Title: VIT_19s0090g01490 (glycerophosphodiester phosphodiesterase) in Vitis vinifera

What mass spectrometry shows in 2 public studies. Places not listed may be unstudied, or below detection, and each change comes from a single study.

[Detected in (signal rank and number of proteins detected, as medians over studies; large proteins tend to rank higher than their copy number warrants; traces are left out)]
- young leaf (Vitis vinifera with Grapevine red blotch virus)  no. 200 of 2400 (1 study)
- young leaf  no. 200 of 2400 (1 study)
- leaf (Vitis vinifera with Grapevine red blotch virus)  no. 250 of 3000 (1 study)
- leaf  no. 320 of 2900 (1 study)
- berry mesocarp  no. 260 of 1400 (1 study)
- leaf petiole  no. 690 of 3900 (1 study)
- leaf petiole (Vitis vinifera with Grapevine red blotch virus)  no. 1200 of 4000 (1 study)

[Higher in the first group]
- berry mesocarp of Niagara Rosada grapevine; veraison vs pre-veraison: 3.8-fold (n=3)
- berry mesocarp of Niagara Rosada grapevine; post-veraison vs pre-veraison: 4.4-fold (n=3)